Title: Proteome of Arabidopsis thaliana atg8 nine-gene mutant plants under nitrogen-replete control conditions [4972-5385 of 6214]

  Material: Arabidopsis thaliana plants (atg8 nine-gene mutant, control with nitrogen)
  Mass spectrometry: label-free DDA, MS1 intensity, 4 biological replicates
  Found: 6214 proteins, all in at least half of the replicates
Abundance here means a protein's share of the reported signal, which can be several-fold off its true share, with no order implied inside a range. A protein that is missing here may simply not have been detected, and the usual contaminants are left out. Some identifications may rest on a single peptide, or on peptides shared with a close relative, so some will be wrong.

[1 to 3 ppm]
  4CL4, 4-coumarate--CoA ligase 4 [Q9LU36]
  AAAS, Aladin [Q8GWR1]
  AAK6, Adenylate kinase isoenzyme 6 homolog [Q9FJI1]
  ABCA7, ABC transporter A family member 7 [Q9STT5]
  ABCB19, ABC transporter B family member 19 [Q9LJX0]
  ABCG11, ABC transporter G family member 11 [Q8RXN0]
  ABCG35, ABC transporter G family member 35 [Q7PC86]
  ACT9, Putative actin-9 [P93738]
  AHL19, AT-hook motif nuclear-localized protein 19 [Q9SR17]
  AL4, PHD finger protein ALFIN-LIKE 4 [O81488]
  AL7, PHD finger protein ALFIN-LIKE 7 [Q8LA16]
  ALA3, Phospholipid-transporting ATPase 3 [Q9XIE6]
  AP3M, AP-3 complex subunit mu [F4I562]
  AP5M, AP-5 complex subunit mu [Q8W0Z6]
  ARC6, Protein ACCUMULATION AND REPLICATION OF CHLOROPLASTS 6, chloroplastic [Q9FIG9]
  ARPC2A, Actin-related protein 2/3 complex subunit 2A [Q8LGI3]
  ASK10, SKP1-like protein 10 [Q9LSX8]
  ASK18, SKP1-like protein 18 [Q9SY65]
  ASK4, SKP1-like protein 4 [Q9LNT9]
  At1g01210, DNA-directed RNA polymerase subunit [AT1G01210]
  At1g01730, T1N6.14 protein [AT1G01730]
  At1g04680, Probable pectate lyase 1 [Q940Q1]
  AT1G07170.4
  At1g09290, Uncharacterized protein At1g09290 [AT1G09290]
  At1g09480, NAD(P)-binding Rossmann-fold superfamily protein [AT1G09480]
  At1g09580, Transmembrane emp24 domain-containing protein p24delta3 [Q6IDL4]
  At1g09900, Pentatricopeptide repeat-containing protein At1g09900 [Q3EDF8]
  At1g11090, (thale cress) hypothetical protein [AT1G11090]
  At1g14010, Transmembrane emp24 domain-containing protein p24delta7 [Q8GYG1]
  At1g14910, Putative clathrin assembly protein At1g14910 [P94017]
  At1g14950, (thale cress) hypothetical protein [AT1G14950]
  At1g15060, Alpha/beta hydrolase family protein [AT1G15060]
  At1g15370, Longin-like protein interacting with TPLATE adaptor [AT1G15370]
  At1g15410, Uncharacterized protein At1g15410 [AT1G15410]
  At1g16560, Post-GPI attachment to proteins factor 3 [AT1G16560]
  At1g20410, tRNA pseudouridine(55) synthase [AT1G20410]
  At1g21480, Exostosin family protein [AT1G21480]
  At1g22200, Endoplasmic reticulum vesicle transporter protein [AT1G22200]
  AT1G24340.1, EMBRYO DEFECTIVE 260, EMBRYO DEFECTIVE 2421
  At1g29320, At1g29320 [AT1G29320]
  At1g30240, Uncharacterized protein At1g30240 [AT1G30240]
  At1g33030, O-methyltransferase family protein [AT1G33030]
  At1g41830, SKU5-similar 6, SKU5 SIMILAR 6 [AT1G41830]
  At1g42525, Cysteine proteinase superfamily protein [AT1G42525]
  At1g47278, IMS import disulfide relay-system CHCH-CHCH-like Cx9C domain-containing protein [AT1G47278]
  At1g48210, Protein kinase superfamily protein [AT1G48210]
  At1g58060, DExH-box ATP-dependent RNA helicase DExH7, chloroplastic [F4I9Q5]
  At1g60690, Probable aldo-keto reductase 3 [O22707]
  At1g61100, Disease resistance protein (TIR class) [AT1G61100]
  At1g64490, (thale cress) hypothetical protein [AT1G64490]
  At1g73650, Steroid 5-alpha reductase C-terminal domain-containing protein [AT1G73650]
  At1g73970, Obscurin-like protein [AT1G73970]
  At1g77480, Aspartic proteinase Asp1 [AT1G77480]
  At1g77530, O-methyltransferase family protein [AT1G77530]
  At1g79390, (thale cress) hypothetical protein [AT1G79390]
  At1g80030, DNA J protein A7 [AT1G80030]
  At1g80630, (thale cress) hypothetical protein [AT1G80630]
  At1g80640, Probable receptor-like protein kinase At1g80640 [Q0V7T5]
  AT1G80770.6, pigment defective 318
  At2g05600, F-box associated ubiquitination effector family protein [AT2G05600]
  At2g16595, Translocon-associated protein subunit alpha [AT2G16595]
  At2g16710, Iron-sulfur assembly protein IscA-like 1, mitochondrial [Q8LBM4]
  At2g20330, overly zinc sensitive3 [AT2G20330]
  At2g20960, PEARLI 4 protein [AT2G20960]
  AT2G23630.2, SKU5 similar 16
  AT2G23670.1, homolog of Synechocystis YCF37
  At2g26270, BRCT domain-containing protein [AT2G26270]
  At2g26340, Expressed protein [AT2G26340]
  At2g28450, Zinc finger CCCH domain-containing protein 24 [Q8L7S3]
  At2g28790, Pathogenesis-related thaumatin superfamily protein [AT2G28790]
  AT2G28940.2
  At2g31240, Putative kinesin light chain [AT2G31240]
  At2g34300, Probable methyltransferase PMT25 [Q0WT31]
  At2g34580, At2g34585 [AT2G34580]
  At2g37990, Ribosome biogenesis regulatory protein homolog [Q9SH88]
  At2g38610, KH domain-containing protein At2g38610 [Q9ZVI3]
  At2g38680, 5'-nucleotidase [AT2G38680]
  At2g40980, At2g40980 [AT2G40980]
  At2g41600, Mitochondrial glycoprotein family protein [AT2G41600]
  At2g41950, At2g41950/T6D20.26 [AT2G41950]
  At2g43465, RNA-binding ASCH domain protein [AT2G43465]
  At2g43630, Nucleusenvelope protein [AT2G43630]
  At2g46900, AT2G46900 protein [AT2G46900]
  At2g47250, Probable pre-mRNA-splicing factor ATP-dependent RNA helicase DEAH3 [O22899]
  At3g01920, Threonylcarbamoyl-AMP synthase [AT3G01920]
  At3g02320, tRNA (guanine(26)-N(2))-dimethyltransferase 2 [Q9SRU7]
  At3g03350, NAD(P)-binding Rossmann-fold superfamily protein [AT3G03350]
  At3g04010, glucan endo-1,3-beta-D-glucosidase [AT3G04010]
  At3g05070, At3g05070 [AT3G05070]
  At3g05950, Germin-like protein subfamily 1 member 7 [Q9SFF9]
  AT3G06820.3, BRCA1/BRCA2-containing complex 36 homolog B
  At3g07170, INVOLVED IN rRNA PROCESSING 1 [AT3G07170]
  At3g07180, GPI transamidase component PIG-S-like protein [AT3G07180]
  AT3G08600.1
  At3g08780, AT3g08780/F17O14_25 [AT3G08780]
  At3g09800, Coatomer subunit zeta-2 [Q84LG4]
  At3g11560, Uncharacterized protein At3g11560 [AT3G11560]
  At3g12180, Protein cornichon homolog 1 [Q9C7D7]
  AT3G12480.1, nuclear factor Y, subunit C11
  At3g13150, Pentatricopeptide repeat-containing protein At3g13150 [Q9LK58]
  At3g13990, GBF-interacting protein 1 N-terminal domain-containing protein [AT3G13990]
  At3g14780, Callose synthase [AT3G14780]
  At3g17340, ARM repeat superfamily protein [AT3G17340]
  At3g17365, S-adenosyl-L-methionine-dependent methyltransferases superfamily protein [AT3G17365]
  At3g19810, Large ribosomal RNA subunit accumulation protein YCED homolog 1, chloroplastic [Q9LT27]
  At3g20720, Amino-terminal region of chorein [AT3G20720]
  At3g22421, Putative F-box protein At3g22421 [Q9LUV7]
  At3g23190, (thale cress) hypothetical protein [AT3G23190]
  AT3G29400.1, exocyst subunit exo70 family protein E1
  AT3G44850.1
  At3g50340, Knr4/Smi1-like domain-containing protein [AT3G50340]
  At3g51330, Eukaryotic aspartyl protease family protein [AT3G51330]
  At3g51350, Eukaryotic aspartyl protease family protein [AT3G51350]
  At3g52470, (thale cress) hypothetical protein [AT3G52470]
  AT3G52660.2
  At3g55020, Ypt/Rab-GAP domain of gyp1p superfamily protein [AT3G55020]
  At3g55605, At3g55605 [AT3G55605]
  At3g56120, tRNA (guanine(37)-N(1))-methyltransferase 1 [Q93YU6]
  At3g59500, Integral membrane HRF1 family protein [AT3G59500]
  At3g59630, 2-(3-amino-3-carboxypropyl)histidine synthase subunit 2 [AT3G59630]
  At3g60510, 3-hydroxyisobutyryl-CoA hydrolase-like protein 1, mitochondrial [Q5XF59]
  At3g60910, S-adenosyl-L-methionine-dependent methyltransferases superfamily protein [AT3G60910]
  At4g00585, Transmembrane protein [AT4G00585]
  At4g01650, Polyketide cyclase / dehydrase and lipid transport protein [AT4G01650]
  At4g11270, Uncharacterized protein At4g11270 [AT4G11270]
  At4g12230, Maspardin [AT4G12230]
  AT4G14000.1
  At4g23420, NAD(P)-binding Rossmann-fold superfamily protein [AT4G23420]
  At4g23515, Toll-Interleukin-Resistance (TIR) domain family protein [AT4G23515]
  At4g24175, Uncharacterized protein [AT4G24175]
  At4g24780, Probable pectate lyase 18 [Q9C5M8]
  At4g26620, Sucrase-like protein [AT4G26620]
  At4g28100, Uncharacterized GPI-anchored protein At4g28100 [Q9SUC9]
  At4g29530, Thiamine phosphate phosphatase-like protein [Q9SU92]
  At4g30600, AT4g30600/F17I23_60 [AT4G30600]
  At4g34950, MAJOR FACILITATOR SUPERFAMILY 1 [AT4G34950]
  At4g38040, AT4G38040 protein [AT4G38040]
  At4g39860, DUF4057 domain-containing protein [AT4G39860]
  AT5G01400.1, ENHANCED SILENCING PHENOTYPE 4
  At5g02160, FtsH5 Interacting Protein [AT5G02160]
  At5g02890, HXXXD-type acyl-transferase family protein [AT5G02890]
  At5g03370, acylphosphatase [AT5G03370]
  At5g04600, (thale cress) hypothetical protein [AT5G04600]
  At5g06220, Uncharacterized protein At5g06220 [AT5G06220]
  At5g07900, (thale cress) hypothetical protein [AT5G07900]
  AT5G08580.2
  At5g14460, tRNA pseudouridine(55) synthase [AT5G14460]
  AT5G17170.1, enhancer of sos3-1
  At5g17840, (thale cress) hypothetical protein [AT5G17840]
  At5g18640, Alpha/beta-Hydrolases superfamily protein [AT5G18640]
  At5g19750, Peroxisomal membrane 22 kDa (Mpv17/PMP22) family protein [AT5G19750]
  At5g24760, Alcohol dehydrogenase-like 6 [Q8LEB2]
  At5g25930, AT5G25930 protein [AT5G25930]
  At5g28830, Calcium-binding EF hand family protein [AT5G28830]
  At5g35180, ENHANCED DISEASE RESISTANCE protein (DUF1336) [AT5G35180]
  At5g35200, Putative clathrin assembly protein At5g35200 [Q9LHS0]
  At5g35680, Eukaryotic translation initiation factor 4C [AT5G35680]
  AT5G40510.2
  AT5G42070.1
  At5g44390, Berberine bridge enzyme-like 25 [Q9FKU9]
  At5g45200, Disease resistance protein (TIR-NBS-LRR class) family [AT5G45200]
  AT5G47420.1, Protein Associated With Hrd1-2
  At5g49215, Polygalacturonase Clade F 16 [AT5G49215]
  AT5G52210.1, GTP-binding protein 1
  At5g53310, (thale cress) hypothetical protein [AT5G53310]
  At5g53895, Uncharacterized protein [AT5G53895]
  At5g55125, Ribosomal protein L31 [AT5G55125]
  At5g55860, WEB family protein At5g55860 [Q9LVQ4]
  At5g56910, Cystatin/monellin superfamily protein [AT5G56910]
  At5g57170, MIF/D-DT-like 1 [AT5G57170]
  At5g66910, Probable disease resistance protein At5g66910 [Q9FKZ0]
  ATG13A, Autophagy-related protein 13a [Q9SCK0]
  AUX1, Auxin transporter protein 1 [Q96247]
  AVPL2, Pyrophosphate-energized membrane proton pump 3 [Q9FWR2]
  B'ETA, Serine/threonine protein phosphatase 2A 59 kDa regulatory subunit B' eta isoform [Q9LU89]
  BAK1, BRASSINOSTEROID INSENSITIVE 1-associated receptor kinase 1 [Q94F62]
  BGAL10, Beta-galactosidase 10 [Q9FN08]
  BGLU19, Beta-glucosidase 19 [Q9LIF9]
  BGLU30, Beta-glucosidase 30 [Q9M1C9]
  C/VIF2, Cell wall / vacuolar inhibitor of fructosidase 2 [O49603]
  CAMTA2, Calmodulin-binding transcription activator 2 [Q6NPP4]
  CAMTA3, Calmodulin-binding transcription activator 3 [Q8GSA7]
  CAX1, Vacuolar cation/proton exchanger 1 [Q39253]
  CBL3, Calcineurin B-like protein 3 [Q8LEM7]
  CDC73, Protein CDC73 homolog [Q9LJ87]
  CDS1, Phosphatidate cytidylyltransferase 1 [O04928]
  CHER1, Choline transporter protein 1 [Q94AN2]
  ChlADR2, NADPH-dependent aldehyde reductase 2, chloroplastic [Q9SQR2]
  CHS, Chalcone synthase [P13114]
  CKL6, Casein kinase 1-like protein 6 [Q8LPJ1]
  CLC-C, Chloride channel protein CLC-c [Q96282]
  CML11, Calmodulin-like protein 11 [Q9LIK5]
  CML21, Probable calcium-binding protein CML21 [Q52K82]
  COBL7, COBRA-like protein 7 [Q8GZ17]
  COG8, Conserved oligomeric Golgi complex subunit 8 [Q84K25]
  CPK6, Calcium-dependent protein kinase 6 [Q38872]
  CRK29, Cysteine-rich receptor-like protein kinase 29 [Q8S9L6]
  CRP1, Pentatricopeptide repeat-containing protein At5g42310, chloroplastic [Q8L844]
  CSLC6, Probable xyloglucan glycosyltransferase 6 [Q9SRT3]
  CTL1, Chitinase-like protein 1 [Q9MA41]
  CTU2, Cytoplasmic tRNA 2-thiolation protein 2 [O65628]
  CYP21-4, Peptidyl-prolyl cis-trans isomerase CYP21-4 [Q9C835]
  CYP65, Peptidyl-prolyl cis-trans isomerase CYP65 [Q9FJX0]
  CYP705A12, Cytochrome P450 705A12 [Q9FH67]
  CYP71A20, Cytochrome P450 71A20 [Q9T0K2]
  CYP89A2, Cytochrome P450 89A2 [Q42602]
  DBR4, Double-stranded RNA-binding protein 4 [Q8H1D4]
  DEGP5, Protease Do-like 5, chloroplastic [Q9SEL7]
  DXO1, NAD-capped RNA hydrolase DXO1 [Q8RY73]
  EDR2, Protein ENHANCED DISEASE RESISTANCE 2 [F4JSE7]
  ELC, Protein ELC [Q9LHG8]
  ELP6, Elongator complex protein 6 [Q8L9Y2]
  ENDO3, Endonuclease 3 [Q8LDW6]
  ENT1, Equilibrative nucleotide transporter 1 [Q8VXY7]
  ERD3, Probable methyltransferase PMT21 [Q94II3]
  ERF1B, Ethylene-responsive transcription factor 1B [Q8LDC8]
  ETFQO, Electron transfer flavoprotein-ubiquinone oxidoreductase, mitochondrial [O22854]
  ETG1, Mini-chromosome maintenance complex-binding protein [Q501D5]
  EX2, Protein EXECUTER 2, chloroplastic [Q94AT5]
  FAX3, Protein FATTY ACID EXPORT 3, chloroplastic [Q9ZVH7]
  FIS1B, Mitochondrial fission 1 protein B [Q94CK3]
  FLOT1, Flotillin-like protein 1 [Q501E6]
  FLS1, Flavonol synthase/flavanone 3-hydroxylase [Q96330]
  FPA, Flowering time control protein FPA [Q8LPQ9]
  FTSH3, ATP-dependent zinc metalloprotease FTSH 3, mitochondrial [Q84WU8]
  FUT6, Fucosyltransferase 6 [Q9XI80]
  G6PD3, Glucose-6-phosphate 1-dehydrogenase 3, chloroplastic [Q8L743]
  GB210, Nuclear pore complex protein GP210 [F4KHD8]
  GC1, Epimerase family protein SDR39U1 homolog, chloroplastic [Q9SJU9]
  GFT1, GDP-fucose transporter 1 [Q84L08]
  GGB, Geranylgeranyl transferase type-1 subunit beta [O80642]
  GOLS4, Galactinol synthase 4 [O22693]
  GPA1, Guanine nucleotide-binding protein alpha-1 subunit [P18064]
  GPC1, Glycerophosphocholine acyltransferase 1 [Q9FJB4]
  GPX5, Probable glutathione peroxidase 5 [Q9LYB4]
  GRP3S, Glycine-rich protein 3 short isoform [Q9ZSJ6]
  GUX3, Putative UDP-glucuronate:xylan alpha-glucuronosyltransferase 3 [Q8W4A7]
  GXM3, Glucuronoxylan 4-O-methyltransferase 3 [Q9LQ32]
  HEMA1, Glutamyl-tRNA reductase 1, chloroplastic [P42804]
  HIPP25, Heavy metal-associated isoprenylated plant protein 25 [O49613]
  HIR4, Hypersensitive-induced response protein 4 [Q9FHM7]
  HISN5A, Imidazoleglycerol-phosphate dehydratase 1, chloroplastic [P34047]
  HISN5B, Imidazoleglycerol-phosphate dehydratase 2, chloroplastic [O23346]
  ICR2, Interactor of constitutive active ROPs 2, chloroplastic [Q9ZQC5]
  IDN2, Protein INVOLVED IN DE NOVO 2 [Q8VZ79]
  IGMT2, Indole glucosinolate O-methyltransferase 2 [Q9LPU7]
  INDH, Iron-sulfur protein required for NADH dehydrogenase, mitochondrial [O49472]
  KOC1, Protein KINASE OF THE OUTER CHLOROPLAST MEMBRANE 1 [Q8RWX4]
  KPHMT1, 3-methyl-2-oxobutanoate hydroxymethyltransferase 1, mitochondrial [O82357]
  LBD41, LOB domain-containing protein 41 [Q9M886]
  LEA7, Late embryogenesis abundant protein 7 [Q96270]
  LIG1, DNA ligase 1 [Q42572]
  LIP2P, Octanoyltransferase LIP2p, chloroplastic [Q948J9]
  LIR1, Light-regulated protein 1, chloroplastic [Q96500]
  LPE1, Protein LOW PHOTOSYNTHETIC EFFICIENCY 1, chloroplastic [Q9SNB7]
  LPEAT1, Lysophospholipid acyltransferase LPEAT1 [Q8L7R3]
  LPXK, Probable tetraacyldisaccharide 4'-kinase, mitochondrial [Q8LEA0]
  LRK10L-1.4, LEAF RUST 10 DISEASE-RESISTANCE LOCUS RECEPTOR-LIKE PROTEIN KINASE-like 1.4 [F4HQ17]
  LSM3A, Sm-like protein LSM3A [Q9LMN4]
  LST8-1, Target of rapamycin complex subunit LST8-1 [Q9LV27]
  LTPG5, Non-specific lipid transfer protein GPI-anchored 5 [Q9LJ86]
  MAG2, RINT1-like protein MAG2 [Q9STU3]
  MES17, Methylesterase 17 [Q9SG92]
  MES9, Methylesterase 9 [O23171]
  MGL, Methionine gamma-lyase [Q9SGU9]
  MIOX2, Inositol oxygenase 2 [O82200]
  MIP2, MAG2-interacting protein 2 [Q9FIN7]
  MNS2, Mannosyl-oligosaccharide 1,2-alpha-mannosidase MNS2 [Q8H116]
  MNS3, Mannosyl-oligosaccharide 1,2-alpha-mannosidase MNS3 [Q93Y37]
  MSRB9, Peptide methionine sulfoxide reductase B9 [Q84JT6]
  NAS3, Nicotianamine synthase 3 [O80483]
  NFD3, Small ribosomal subunit protein uS11m [Q8VZT8]
  NOC4, Protein NUCLEOLAR COMPLEX ASSOCIATED 4 [F4IMH3]
  NOP2C, rRNA (cytosine-C(5))-methyltransferase NOP2C [Q84MA1]
  NRPA1, DNA-directed RNA polymerase I subunit 1 [Q9SVY0]
  NUP93A, Nuclear pore complex protein NUP93A [O22224]
  OEP21A, Outer envelope pore protein 21A, chloroplastic [Q6ID99]
  PABN1, Polyadenylate-binding protein 1 [Q93VI4]
  PCMP-H66, Pentatricopeptide repeat-containing protein At2g15690, mitochondrial [Q9ZQE5]
  PCR2, Protein PLANT CADMIUM RESISTANCE 2 [Q9LQU4]
  PDCB2, PLASMODESMATA CALLOSE-BINDING PROTEIN 2 [Q9SD84]
  PEP, RNA-binding KH domain-containing protein PEPPER [Q9SZH4]
  PER15, Peroxidase 15 [Q9SI16]
  PES2, Phytyl ester synthase 2, chloroplastic [Q9LW26]
  PHT2-1, Inorganic phosphate transporter 2-1, chloroplastic [Q38954]
  PI4KG4, Phosphatidylinositol 4-kinase gamma 4 [Q9ZPY9]
  PIMT1, Protein-L-isoaspartate O-methyltransferase 1 [Q42539]
  PLM, Protein PHLOEM UNLOADING MODULATOR [Q9XIG2]
  PP2A5, Serine/threonine-protein phosphatase PP2A-5 catalytic subunit [O04951]
  PP7, Serine/threonine-protein phosphatase 7 [Q9FN02]
  PPAN, Peter Pan-like protein [Q9ASU7]
  PRN2, Pirin-like protein 2 [Q9ZW82]
  PRP40A, Pre-mRNA-processing protein 40A [B6EUA9]
  PRS1, Ribose-phosphate pyrophosphokinase 1, chloroplastic [Q42581]
  PRT6, E3 ubiquitin-protein ligase PRT6 [F4KCC2]
  PSBP2, Putative oxygen-evolving enhancer protein 2-2 [O49344]
  PUB41, U-box domain-containing protein 41 [Q0WUF6]
  PUX9, Plant UBX domain-containing protein 9 [Q4V3D3]
  PXN, Peroxisomal nicotinamide adenine dinucleotide carrier [O04200]
  QCR7-2, Cytochrome b-c1 complex subunit 7-2, mitochondrial [F4JWS8]
  RABF2A, Ras-related protein RABF2a [P31582]
  RANBPM, Ran-binding protein M homolog [F4HYD7]
  RBL15, Rhomboid-like protein 15 [Q8LB17]
  RBL18, Rhomboid-like protein 18 [Q8RXQ2]
  REM1.4, Remorin 1.4 [Q9FFA5]
  RFC3, Replication factor C subunit 3 [Q8VXX4]
  RH21, DEAD-box ATP-dependent RNA helicase 21 [P93008]
  RH52, DEAD-box ATP-dependent RNA helicase 52 [Q9M2F9]
  RLF, Cytochrome b5 domain-containing protein RLF [Q9LXD1]
  RNS3, Ribonuclease 3 [P42815]
  RPN5B, 26S proteasome non-ATPase regulatory subunit 12 homolog B [Q8VWK0]
  RPS16-2, Small ribosomal subunit protein bS16m/bS16c [Q9LTS6]
  RPS19B, Small ribosomal subunit protein eS19y [Q9LF30]
  RPS26B, Small ribosomal subunit protein eS26z [Q8LPJ7]
  RRP46, Exosome complex exonuclease RRP46 homolog [Q9LX74]
  S-ACP-DES1, Stearoyl-[acyl-carrier-protein] 9-desaturase 1, chloroplastic [Q9LF04]
  SAC6, Phosphoinositide phosphatase SAC6 [Q7X911]
  SAP11, Zinc finger AN1 and C2H2 domain-containing stress-associated protein 11 [Q8VZ42]
  SBE3, 1,4-alpha-glucan-branching enzyme 3, chloroplastic/amyloplastic [D2WL32]
  SBH1, Sphinganine C4-monooxygenase 1 [Q8VYI1]
  SBT1.2, Subtilisin-like protease SBT1.2 [O64495]
  SCPL51, Serine carboxypeptidase-like 51 [Q67Y83]
  SEH1, Protein SEH1 [Q93VR9]
  SFH6, Phosphatidylinositol/phosphatidylcholine transfer protein SFH6 [F4JVA6]
  SKI2, DExH-box ATP-dependent RNA helicase DExH11 [F4JAA5]
  SKIP22, F-box protein SKIP22 [Q9ZUB8]
  SKIP30, F-box/kelch-repeat protein SKIP30 [Q9M1W7]
  SP1L3, Protein SPIRAL1-like 3 [Q9S7P8]
  SPD1, Protein SEEDLING PLASTID DEVELOPMENT 1 [F4J3R7]
  SRK2I, Serine/threonine-protein kinase SRK2I [Q39193]
  SSRP1, FACT complex subunit SSRP1 [Q05153]
  SUC1, Sucrose transport protein SUC1 [Q39232]
  SUVR2, Probable inactive histone-lysine N-methyltransferase SUVR2 [Q9FNC7]
  TBR, Protein trichome birefringence [Q9FG35]
  TFIIB1, Transcription initiation factor IIB-1 [P48512]
  TFIIB2, Transcription initiation factor IIB-2 [Q9SS44]
  THA1, Low-specificity L-threonine aldolase 1 [Q8RXU4]
  THO6, THO complex subunit 6 [Q8L4M1]
  THY-2, Bifunctional dihydrofolate reductase-thymidylate synthase 2 [Q05763]
  TIK, TIR domain-containing protein [Q0WSX8]
  TNO1, Trans-Golgi network-localized SYP41-interacting protein 1 [F4I9A2]
  TOM20-4, Mitochondrial import receptor subunit TOM20-4 [P82805]
  TON1A, Protein TONNEAU 1a [Q9FQ25]
  TRZ4, tRNAse Z TRZ4, mitochondrial [F4J1H7]
  UBC23, Probable ubiquitin-conjugating enzyme E2 23 [Q9ZVX1]
  UBP24, Ubiquitin carboxyl-terminal hydrolase 24 [Q9FPS3]
  UGT71B5, UDP-glycosyltransferase 71B5 [O23382]
  UGT72B3, UDP-glycosyltransferase 72B3 [Q9LNI1]
  UGT75B2, UDP-glycosyltransferase 75B2 [Q9ZVY5]
  UGT80A2, Sterol 3-beta-glucosyltransferase UGT80A2 [Q9M8Z7]
  UGT84A3, UDP-glycosyltransferase 84A3 [O23401]
  UGT84A4, UDP-glycosyltransferase 84A4 [O23402]
  ULP2B, Probable ubiquitin-like-specific protease 2B [Q8L7S0]
  VPS28-2, Vacuolar protein sorting-associated protein 28 homolog 2 [Q9S9T7]
  VPS41, Vacuolar protein sorting-associated protein 41 homolog [P93043]
  VSR6, Vacuolar-sorting receptor 6 [Q9FYH7]
  WAT1, Protein WALLS ARE THIN 1 [Q94AP3]
  WDL2, Protein WVD2-like 2 [Q9ASW8]
  WDL5, Protein WVD2-like 5 [Q94C48]
  WHY2, Single-stranded DNA-binding protein WHY2, mitochondrial [Q8VYF7]
  WNK1, Serine/threonine-protein kinase WNK1 [Q9CAV6]
  XCP2, Cysteine protease XCP2 [Q9LM66]
  XEG113, Arabinosyltransferase XEG113 [Q8VXZ5]
  XI-1, Myosin-5 [Q39160]
  XI-H, Myosin-14 [F4JM19]
  YAK1, Dual specificity protein kinase YAK1 homolog [Q8RWH3]
  ZFN1, Zinc finger CCCH domain-containing protein 33 [Q8GXX7]

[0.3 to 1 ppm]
  AERO2, Endoplasmic reticulum oxidoreductin-2 [Q7X9I4]
  AGP30, Non-classical arabinogalactan protein 30 [P93013]
  AIG2LD, AIG2-like protein D [A8MRP2]
  APA3, Aspartic proteinase A3 [Q9XEC4]
  ASE1, Amidophosphoribosyltransferase 1, chloroplastic [Q9SI61]
  At1g20970, Calponin-like domain protein [AT1G20970]
  At1g28510, (thale cress) hypothetical protein [AT1G28510]
  At1g30440, BTB/POZ domain-containing protein At1g30440 [Q9S9Q9]
  AT2G04039.1
  At2g20940, DUF1279 domain-containing protein [AT2G20940]
  At2g27900, AT2G27900 protein [AT2G27900]
  At2g33585, Subtilisin-like protease [AT2G33585]
  AT3G26780.1, mitochondrial editing factor 14
  AT3G58110.1, EAR motif-Containing Adaptor Protein
  At3g59490, Uncharacterized protein [AT3G59490]
  At3g62820, Pectinesterase inhibitor domain-containing protein [AT3G62820]
  At5g14600, tRNA methyltransferase 61 [AT5G14600]
  At5g16120, Serine aminopeptidase S33 domain-containing protein [AT5G16120]
  At5g38960, Putative germin-like protein subfamily 1 member 12 [Q9FMA6]
  AT5G54370.1
  BASS2, Sodium/pyruvate cotransporter BASS2, chloroplastic [Q1EBV7]
  CCaP3, Cytosolic calcium-binding protein 3 [Q9LX34]
  CKL3, Casein kinase 1-like protein 3 [Q93Z18]
  CNX2, GTP 3',8-cyclase, mitochondrial [Q39055]
  CUV, Pre-mRNA-splicing factor ATP-dependent RNA helicase DEAH7 [F4K2E9]
  CYP71B34, Cytochrome P450 71B34 [Q9LIP6]
  DEX1, Protein DEFECTIVE IN EXINE FORMATION 1 [F4IYM4]
  DGK5, Diacylglycerol kinase 5 [Q9C5E5]
  ERD2B, ER lumen protein-retaining receptor B [Q8VWI1]
  GK3, Guanylate kinase 3, chloroplastic [Q94JM2]
  JMJ22, Arginine-specific demethylase JMJ22 [Q67XX3]
  LCB2b, Long chain base biosynthesis protein 2b [Q9M304]
  LESV, Protein LIKE EARLY STARVATION, chloroplastic [Q5EAH9]
  MED14, Mediator of RNA polymerase II transcription subunit 14 [Q9SR02]
  MED15A, Mediator of RNA polymerase II transcription subunit 15a [F4I171]
  MLP165, MLP-like protein 165 [Q9C7I7]
  MPK2, Mitogen-activated protein kinase 2 [Q39022]
  PEX6, Peroxisomal ATPase PEX6 [Q8RY16]
  PMD1, Peroxisomal and mitochondrial division factor 1 [Q9LXR8]
  PPA3, Soluble inorganic pyrophosphatase 3 [O82793]
  SKS1, Monocopper oxidase-like protein SKS1 [Q8VXX5]
  SRP-54B, Signal recognition particle subunit SRP54 2 [P49966]
  SSL3, Protein STRICTOSIDINE SYNTHASE-LIKE 3 [Q8VWF6]
  SWI3C, SWI/SNF complex subunit SWI3C [Q9XI07]
  TPS6, Alpha,alpha-trehalose-phosphate synthase [UDP-forming] 6 [Q94AH8]
  UPL4, E3 ubiquitin-protein ligase UPL4 [Q9LYZ7]
  XTH16, Probable xyloglucan endotransglucosylase/hydrolase protein 16 [Q8LG58]